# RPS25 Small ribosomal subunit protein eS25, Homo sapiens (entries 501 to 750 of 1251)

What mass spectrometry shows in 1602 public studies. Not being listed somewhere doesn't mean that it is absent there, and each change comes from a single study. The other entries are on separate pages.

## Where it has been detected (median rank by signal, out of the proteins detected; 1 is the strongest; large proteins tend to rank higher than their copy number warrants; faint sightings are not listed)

* 2102Ep cells: no. 380 of 3200 (1 study)
* neuroblastoma cells: no. 270 of 1600 (3 studies, 43 to 270)
* glioblastoma tumor: no. 380 of 3100 (1 study)
* tonsil: no. 410 of 3600 (2 studies, 360 to 460)
* BT-549 cells: no. 520 of 5900 (4 studies, 79 to 1300)
* amnion: no. 310 of 2100 (1 study)
* hTERT-BJ-5ta fibroblasts: no. 330 of 2300 (1 study)
* chorionic villus: no. 180 of 680 (1 study)
* naive T cells: no. 500 of 5400 (1 study)
* Huh1 cells: no. 530 of 5900 (2 studies, 31 to 1000)
* AsPC-1 cells: no. 430 of 4000 (3 studies, 400 to 600)
* tumor-associated macrophages: no. 470 of 4700 (2 studies, 450 to 500)
* C3A cells: no. 410 of 3400 (1 study)
* KARPAS-45 cells: no. 400 of 3400 (1 study)
* HPAC cells: no. 330 of 2200 (2 studies, 300 to 350)
* Caco-2 cells (Homo sapiens with Severe acute respiratory syndrome coronavirus 2): no. 500 of 5100 (4 studies, 140 to 1200)
* small airway: no. 360 of 2600 (1 study)
* ERα-CALUX cells: no. 480 of 4700 (1 study)
* OKF6/TERT1 cells: no. 460 of 4100 (1 study)
* SW48 cells: no. 410 of 3400 (1 study)
* organotypic epidermis: no. 580 of 6700 (1 study)
* bone marrow mesenchymal stem cells: no. 450 of 4000 (3 studies, 100 to 530)
* BT-474 cells: no. 540 of 5800 (4 studies, 92 to 1200)
* gastric tumor stroma: no. 280 of 1500 (1 study)
* maternal-fetal contact region: no. 250 of 1200 (1 study)
* bile duct: no. 380 of 2800 (2 studies, 180 to 570)
* MDA-MB-468 cells: no. 540 of 5600 (5 studies, 220 to 1100)
* Huh7 cells (Homo sapiens with Poliovirus): no. 300 of 1800 (1 study)
* enteroids: no. 580 of 6300 (1 study)
* breast lobules: no. 220 of 900 (1 study)
* diffuse intrinsic pontine glioma cells: no. 370 of 2600 (1 study)
* CD34+ bone marrow cells: no. 470 of 4100 (1 study)
* cortical neurons: no. 340 of 2200 (1 study)
* U1 cells (Homo sapiens with Human immunodeficiency virus 1): no. 590 of 6400 (1 study)
* SK-N-SH cells: no. 420 of 3300 (1 study)
* pancreatic islets: no. 500 of 4700 (3 studies, 74 to 640)
* HepaRG cells: no. 350 of 2200 (3 studies, 260 to 380)
* synovial fibroblasts: no. 470 of 4100 (2 studies, 150 to 790)
* endometrial stromal cells: no. 260 of 1300 (1 study)
* Capan-2 cells: no. 360 of 2400 (3 studies, 360 to 570)
* skull: no. 480 of 4200 (2 studies, 290 to 680)
* peripheral blood AML blasts: no. 550 of 5500 (1 study)
* colon organoids: no. 430 of 3300 (3 studies, 120 to 580)
* SK-N-SH cells (Homo sapiens with Severe acute respiratory syndrome coronavirus 2): no. 510 of 4600 (1 study)
* H1688 cells: no. 350 of 2200 (1 study)
* skeletal muscle organoids: no. 230 of 920 (1 study)
* NB1 cells: no. 680 of 8300 (2 studies, 88 to 1300)
* MOLT-4 cells: no. 560 of 5600 (2 studies, 280 to 850)
* CFPAC-1 cells: no. 350 of 2200 (2 studies, 300 to 400)
* HEK293T cells (Homo sapiens with Human immunodeficiency virus 2): no. 220 of 820 (1 study)
* alveolar type 2 epithelial cells: no. 380 of 2600 (1 study)
* liver: no. 520 of 4700 (20 studies, middle half 300 to 860)
* HPAF-II cells: no. 470 of 3800 (2 studies, 460 to 480)
* glioblastoma: no. 450 of 3400 (8 studies, middle half 200 to 520)
* conventional CD4+ T cells: no. 420 of 3000 (1 study)
* hTERT RPE-1 cells: no. 650 of 7100 (3 studies, 290 to 960)
* memory T cells: no. 580 of 5500 (1 study)
* stem cell-derived cardiomyocyte aggregates: no. 490 of 4000 (1 study)
* MDA-MB-435 cells: no. 350 of 2000 (1 study)
* ileum: no. 460 of 3500 (1 study)
* colon submucosa/wall: no. 430 of 3000 (1 study)
* HMC3 cells: no. 710 of 8100 (2 studies, 350 to 1100)
* ALL-SIL cells: no. 460 of 3300 (1 study)
* WPMY-1 cells: no. 440 of 3100 (1 study)
* PC-3 and PC-3M cells: no. 410 of 2600 (1 study)
* ventricular zone: no. 410 of 2600 (1 study)
* CD8+ T cell clones: no. 430 of 2800 (1 study)
* KBM-7 cells: no. 700 of 7500 (1 study)
* LM3 cells: no. 590 of 5300 (1 study)
* LN-229 cells: no. 360 of 2000 (2 studies, 310 to 420)
* glomeruli: no. 510 of 3800 (2 studies, 270 to 740)
* 2-cell embryo: no. 650 of 6100 (1 study)
* WM-266-4 cells: no. 410 of 2500 (1 study)
* cortical plate: no. 420 of 2600 (1 study)
* myotubes: no. 420 of 2500 (3 studies, 55 to 460)
* RH36 cells: no. 550 of 4300 (1 study)
* cerebral cortex: no. 620 of 5500 (5 studies, 55 to 1800)
* dental pulp stem cells: no. 560 of 4400 (1 study)
* circulating osteoprogenitor cells: no. 450 of 2900 (1 study)
* MKN cells: no. 400 of 2200 (1 study)
* foreskin fibroblasts: no. 460 of 3000 (3 studies, 220 to 2900)
* fibroblasts (Homo sapiens with human cytomegalovirus): no. 690 of 6600 (1 study)
* WaGa cells (Homo sapiens with Merkel cell polyomavirus): no. 550 of 4200 (1 study)
* oral squamous cell carcinoma tissue: no. 350 of 1700 (1 study)
* A549 cells (Homo sapiens with Simian adenovirus Y25 with Severe acute respiratory syndrome coronavirus 2): no. 680 of 6400 (1 study)
* gingiva: no. 320 of 1400 (1 study)
* lung: no. 470 of 3100 (11 studies, middle half 180 to 800)
* MDA-MB-231-LM2 cells: no. 640 of 5600 (1 study)
* subcutaneous adipose tissue: no. 540 of 3900 (3 studies, 420 to 660)
* air-liquid interface bronchial epithelial cultures (Homo sapiens with Rhinovirus C): no. 380 of 1900 (1 study)
* MEL202 R625G-DEG cells: no. 780 of 7900 (1 study)
* Ewing sarcoma cells: no. 750 of 7300 (1 study)
* occipital artery: no. 570 of 4200 (1 study)
* distal colon: no. 350 of 1600 (1 study)
* peripheral blood mononuclear cells: no. 690 of 5900 (5 studies, 200 to 1800)
* bronchial epithelial cells: no. 550 of 3700 (3 studies, 140 to 1700)
* TIG-3 cells: no. 740 of 6700 (1 study)
* Ewing sarcoma xenograft tumors (Homo sapiens with Mus musculus): no. 680 of 5600 (1 study)
* ARPE-19 cells: no. 730 of 6600 (2 studies, 83 to 1400)
* luminal progenitor cells: no. 700 of 5800 (1 study)
* SiHa cells: no. 340 of 1400 (1 study)
* kidney tubular epithelial cells: no. 880 of 9200 (1 study)
* HLE-B3 cells: no. 620 of 4600 (1 study)
* skin dermal-epidermal junction: no. 280 of 920 (1 study)
* hepatocytes: no. 550 of 3500 (7 studies, 450 to 880)
* proximal colon: no. 360 of 1600 (1 study)
* midbrain organoids: no. 610 of 4400 (2 studies, 250 to 970)
* RERF-LC-KJ cells: no. 530 of 3300 (1 study)
* BT-20 cells: no. 720 of 6000 (2 studies, 54 to 1400)
* intervertebral disc: no. 350 of 1400 (1 study)
* T2 cells: no. 640 of 4700 (1 study)
* high-grade glioma: no. 550 of 3500 (2 studies, 290 to 810)
* interventricular septum: no. 690 of 5400 (1 study)
* intracellular in epithelial cells (Pseudomonas aeruginosa with Homo sapiens): no. 610 of 4200 (1 study)
* aortic valve: no. 590 of 3800 (1 study)
* intestine: no. 460 of 2400 (2 studies, 370 to 560)
* MRC-5 cells: no. 570 of 3500 (3 studies, 290 to 1300)
* thrombus: no. 460 of 2300 (1 study)
* brown adipocytes: no. 530 of 3100 (1 study)
* bone marrow stromal stem cells: no. 580 of 3700 (1 study)
* 92-1 cells: no. 520 of 2900 (1 study)
* HK-2 cells (Homo sapiens with Severe acute respiratory syndrome coronavirus 2): no. 630 of 4300 (1 study)
* intervertebral disc (Homo sapiens with Mycobacterium tuberculosis): no. 360 of 1400 (1 study)
* skin mast cells: no. 520 of 2900 (1 study)
* HEK293T cells (Homo sapiens with Human immunodeficiency virus 1): no. 270 of 800 (1 study)
* tumor interstitial fluid: no. 460 of 2200 (1 study)
* Huh7 cells (Homo sapiens with Severe acute respiratory syndrome coronavirus 2): no. 750 of 5900 (2 studies, 690 to 800)
* brain: no. 670 of 4700 (5 studies, 370 to 910)
* alveoli: no. 360 of 1400 (1 study)
* temporal artery: no. 630 of 4200 (1 study)
* valve interstitial cells: no. 850 of 7600 (1 study)
* A673 cells: no. 750 of 5900 (2 studies, 370 to 1100)
* SNU-C5 cells (Homo sapiens with Escherichia coli): no. 940 of 9100 (1 study)
* HFE cells: no. 400 of 1700 (1 study)
* sensorimotor cortex: no. 560 of 3200 (1 study)
* colorectal cancer organoids: no. 670 of 4600 (4 studies, 460 to 1200)
* osteoblasts: no. 840 of 7100 (1 study)
* bone marrow plasma cells: no. 700 of 4900 (2 studies, 320 to 1100)
* T-ALL cells: no. 690 of 4800 (2 studies, 320 to 1100)
* appendix: no. 450 of 2000 (1 study)
* lung microvascular endothelial cells: no. 680 of 4600 (1 study)
* liver spheroids: no. 610 of 3700 (2 studies, 490 to 740)
* meningioma: no. 470 of 2100 (1 study)
* placenta: no. 410 of 1600 (3 studies, 390 to 710)
* monocytes: no. 550 of 2900 (4 studies, 280 to 860)
* intestinal organoids: no. 350 of 1200 (2 studies, 130 to 570)
* bladder cancer cell lines: no. 720 of 4900 (1 study)
* cultured breast cell line: no. 870 of 6900 (1 study)
* trophoblast stem cells: no. 760 of 5200 (2 studies, 47 to 1500)
* NUGC cells: no. 500 of 2200 (1 study)
* pluripotent stem cell-derived neurons: no. 670 of 4100 (1 study)
* NUGC-4 cells: no. 510 of 2300 (1 study)
* sperm: no. 610 of 3300 (8 studies, middle half 430 to 1000)
* SNU-C5 cells: no. 950 of 8000 (1 study)
* pancreatic neuroendocrine neoplasm: no. 890 of 7000 (1 study)
* middle temporal gyrus: no. 610 of 3200 (1 study)
* hepatocyte spheroids: no. 610 of 3200 (3 studies, 330 to 890)
* MO3.13 cells: no. 480 of 2000 (3 studies, 330 to 1700)
* HFFF-TERT fibroblasts (Homo sapiens with Vaccinia virus): no. 900 of 6900 (2 studies, 450 to 1300)
* adrenal gland: no. 860 of 6300 (3 studies, 300 to 1100)
* Hs 578T cells: no. 810 of 5600 (2 studies, 780 to 840)
* HSMM-C3 cells: no. 690 of 4100 (1 study)
* pancreatic stroma: no. 800 of 5300 (1 study)
* blastocyst: no. 830 of 5800 (1 study)
* 451Lu cells: no. 690 of 4000 (1 study)
* LNCaP-abl cells: no. 480 of 1900 (1 study)
* medulloblastoma: no. 970 of 7700 (2 studies, 200 to 1700)
* 3D intestinal model: no. 370 of 1100 (1 study)
* adipose tissue mast cells: no. 610 of 3000 (1 study)
* pancreatic tumor: no. 810 of 5100 (4 studies, 340 to 1600)
* frontal cortex: no. 730 of 4100 (3 studies, 510 to 2600)
* lymph node: no. 520 of 2000 (1 study)
* NLF cells: no. 690 of 3600 (1 study)
* breast: no. 590 of 2600 (5 studies, 110 to 1100)
* substantia nigra: no. 800 of 4800 (3 studies, 690 to 1700)
* HFFF-TERT fibroblasts: no. 970 of 6900 (2 studies, 490 to 1400)
* cortex-derived Silk-Ovarioids: no. 280 of 580 (1 study)
* BPH1 cells: no. 470 of 1600 (1 study)
* hair shaft: no. 250 of 440 (1 study)
* AC16 cells (Homo sapiens with Severe acute respiratory syndrome coronavirus 2): no. 780 of 4400 (1 study)
* UM-UC-3 cells: no. 770 of 4100 (2 studies, 120 to 1400)
* iPSC-derived neural stem cells: no. 460 of 1500 (1 study)
* thyroid: no. 530 of 1900 (3 studies, 360 to 780)
* blood neutrophils: no. 750 of 3800 (9 studies, middle half 660 to 1000)
* NALM-6 cells: no. 1100 of 8100 (1 study)
* monocytes (Homo sapiens with Zika virus): no. 650 of 2800 (1 study)
* medulla-derived Silk-Ovarioids: no. 300 of 580 (1 study)
* A-498 cells: no. 900 of 5300 (2 studies, 340 to 1500)
* H1792 cells: no. 660 of 2900 (1 study)
* D283 Med cells: no. 1200 of 9600 (1 study)
* BT40 cells: no. 840 of 4600 (1 study)
* decidua: no. 540 of 1900 (1 study)
* iPS cells: no. 770 of 3800 (4 studies, 28 to 1300)
* temporal lobe: no. 770 of 3800 (1 study)
* terminal ileum: no. 490 of 1500 (1 study)
* iPSC-derived neural cells: no. 1100 of 8300 (1 study)
* myocardium: no. 670 of 2800 (1 study)
* kidney: no. 690 of 3000 (9 studies, middle half 460 to 1100)
* carotid atherosclerotic plaque: no. 700 of 3000 (2 studies, 580 to 810)
* cartilage chondrocytes: no. 710 of 3100 (1 study)
* PANC-1 and stellate cell co-culture: no. 600 of 2200 (1 study)
* retina: no. 820 of 4100 (2 studies, 530 to 1100)
* anus: no. 650 of 2600 (1 study)
* neural stem cell spheroids: no. 680 of 2600 (1 study)
* epidermal keratinocytes: no. 720 of 2900 (3 studies, 120 to 840)
* cerebellum: no. 810 of 3700 (4 studies, 540 to 1300)
* HFFF2 cells (Homo sapiens with Human betaherpesvirus 5): no. 1100 of 6800 (1 study)
* NCI-H1568 cells: no. 1100 of 7200 (1 study)
* tear fluid: no. 690 of 2700 (6 studies, 410 to 1000)
* A549 cells (Homo sapiens with Human adenovirus C serotype 5): no. 1000 of 5600 (1 study)
* macrophages: no. 800 of 3600 (2 studies, 510 to 1100)
* peripheral blood leukocytes: no. 860 of 4100 (1 study)
* C-28/I2 cells: no. 840 of 3800 (1 study)
* MCF7 and T47D cells: no. 1200 of 7400 (1 study)
* thymus: no. 760 of 3100 (1 study)
* monocyte-derived dendritic cells: no. 630 of 2100 (1 study)
* HaCaT cells (Homo sapiens with Human alphaherpesvirus 1): no. 1000 of 5800 (1 study)
* skeletal muscle fibers: no. 620 of 2000 (6 studies, 440 to 1300)
* follicular fluid: no. 440 of 980 (1 study)
* colon mucosa: no. 860 of 3700 (4 studies, 610 to 1200)
* BxPC-3 cells: no. 760 of 2800 (4 studies, 210 to 1200)
* NBL-S cells: no. 890 of 3900 (1 study)
* proximal tubular epithelial cells: no. 1100 of 6400 (1 study)
* THP-1 macrophages (Homo sapiens with Vaccinia virus): no. 1200 of 7200 (1 study)
* CHP-212 cells: no. 630 of 1900 (1 study)
* occipital cortex: no. 900 of 3800 (1 study)
* iPSC-derived neural stem cells (Homo sapiens with Zika virus): no. 560 of 1500 (1 study)
* KMS-34 cells: no. 990 of 4700 (1 study)
* dermal microvascular endothelial cells: no. 1200 of 6700 (2 studies, 41 to 2400)
* tumor: no. 1200 of 6200 (1 study)
* A549-hACE2 cells: no. 1200 of 6700 (1 study)
* A549-hACE2 cells (Homo sapiens with Severe acute respiratory syndrome coronavirus 2): no. 1200 of 6700 (1 study)
* trigeminal ganglion: no. 710 of 2300 (1 study)
* left ventricle: no. 1100 of 5000 (5 studies, 850 to 1900)
* seminal plasma: no. 420 of 780 (1 study)
* iPSC-derived neural stem cells (Homo sapiens with Dengue virus): no. 580 of 1500 (1 study)
* white matter: no. 910 of 3600 (3 studies, 77 to 2100)
* parietal cortex: no. 920 of 3700 (1 study)
* Tig120 fibroblasts: no. 890 of 3500 (1 study)
* PeTa cells: no. 920 of 3700 (1 study)
* endometrial organoids: no. 490 of 1100 (1 study)
* femoral artery: no. 920 of 3600 (1 study)
* intestinal epithelial cell monolayers: no. 1100 of 5500 (1 study)
* MRC-5 cells (Homo sapiens with Simian adenovirus Y25 with Severe acute respiratory syndrome coronavirus 2): no. 1200 of 5900 (1 study)
* ocular surface: no. 620 of 1600 (1 study)
* CHME3 cells: no. 950 of 3800 (1 study)
* B cells: no. 830 of 2900 (3 studies, 190 to 1000)
* UPMM3 cells: no. 880 of 3200 (1 study)
* iPSC-derived cortical neurons: no. 1100 of 5500 (2 studies, 160 to 2100)
* pancreatic duct-like organoids: no. 1100 of 5200 (2 studies, 990 to 1200)